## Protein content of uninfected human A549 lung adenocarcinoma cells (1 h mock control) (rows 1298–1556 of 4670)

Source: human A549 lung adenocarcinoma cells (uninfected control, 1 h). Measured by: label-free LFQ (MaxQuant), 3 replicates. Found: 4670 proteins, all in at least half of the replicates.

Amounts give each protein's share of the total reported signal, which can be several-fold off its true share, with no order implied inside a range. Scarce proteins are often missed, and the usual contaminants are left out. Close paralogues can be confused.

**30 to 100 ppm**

- ABCD3
- ABHD14B
- ACAA1
- ACAD9
- ACADM
- ACBD3
- ACOT13
- ACTL6A
- ADK
- ADPGK
- ADRM1
- AGK
- AK1
- ANKHD1
- ANP32E
- AP1B1
- AP3M1
- ARF6
- ARL1
- ARL3
- ARL6IP5
- ARPC1A
- ATP5MF
- BAG3
- BAIAP2L1
- BANF1
- BAX
- BCCIP
- BPNT1
- BYSL
- CAMK2D
- CAPG
- CARHSP1
- CCDC6
- CD151
- CD2AP
- CDC42BPB
- CHTF18
- CIAPIN1
- CNBP
- COLGALT1
- COPE
- COPG2
- COPS3
- COX6B1
- CPD
- CPSF1
- CPSF3
- CSK
- CSNK1A1/CSNK1A1L
- CSTF1
- CUL3
- CWC15
- CYCS
- DBI
- DDX54
- DHCR7
- DIS3
- DNAJB11
- DNAJC13
- DNAJC8
- DOCK5
- DSG2
- DUSP3
- DYNC1LI2
- DYNLRB1/DYNLRB2
- EBNA1BP2
- ECI1
- EEA1
- EIF2B1
- EMD
- EMG1
- ENAH
- EPHA2
- EXOC7
- EXOSC10
- EXOSC7
- FASTKD2
- GAA
- GGH
- GNA13
- GNE
- GORASP2
- GRB2
- GSDME
- GSS
- GTF3C4
- H1-0
- H1-10
- HAT1
- HDAC2
- HERC4
- HEXA
- HEXB
- HEXIM1
- HGS
- HIBADH
- HPCAL1
- HSDL2
- HSPA14
- HSPA4L
- HTATIP2
- IMPA1
- INPPL1
- ITPR3
- LACTB
- LAMB1
- LAMP2
- LANCL1
- LMCD1
- LMO7
- LRBA
- LUC7L3
- LUZP1
- M6PR
- MAP2K1
- MBOAT7
- MCU
- MEMO1
- MGST3
- MMS19
- MRPL37
- MRPL45
- MRPS34
- MTA2
- MTHFD1L
- MTUS1
- MYADM
- NAA10
- NAA25
- NAPA
- NAXE
- NCAPH
- NIFK
- NIPSNAP1
- NNT
- NOL6
- NPC1
- NPTN
- NSDHL
- NT5DC1
- NTPCR
- NUDCD1
- NUDT21
- NUP62
- NUP88
- OAS3
- OGT
- OSBP
- OXSR1
- PAPSS2
- PARN
- PARP4
- PAWR
- PBK
- PC
- PCMT1
- PDCD5
- PFKL
- PFN2
- PGP
- PHPT1
- PICALM
- PIGS
- PIN1
- PIR
- PITPNB
- PMPCB
- PNPO
- POLA1
- POLDIP2
- POLR1A
- POLR2A
- POP1
- PPID
- PPP2R5D
- PPP6R3
- PRKAR2A
- PRMT3
- PRPF31
- PRPF4
- PTBP3
- PWP1
- PWP2
- RAB18
- RAE1
- RAI14
- RALB
- RBM28
- RCN2
- RDH11
- RIF1
- RPAP3
- RPF2
- RPL36AL
- RPP30
- RPS29
- RRS1
- S100A6
- SARS2
- SCAMP3
- SCARB2
- SCFD1
- SCRIB
- SDCBP
- SEC61A1
- SEC63
- SEH1L
- SEPTIN10
- SGPL1
- SH3KBP1
- SLC29A1
- SLTM
- SON
- SRPK1
- SRPRB
- SRRM1
- SRSF5
- STK24
- STMN1
- STT3B
- SUMO1
- SUPT6H
- SURF4
- SWAP70
- SYMPK
- TACO1
- TBL2
- TFAM
- THOP1
- TIMM44
- TMEM214
- TMEM43
- TMX2
- TNFAIP2
- TP53BP1
- TPP2
- TRIP12
- TSFM
- TUBG1/TUBG2
- TUBGCP2
- UBA6
- UBE2O
- UTP15
- UTP4
- VPS18
- VPS4B
- WASHC5
- WDHD1
- WDR43
- WDR75
- XPNPEP1
- XPO5
- YWHAH
- ZC3H15
- ZMIZ1
- ZNF207
- ZNF326
- ZNF638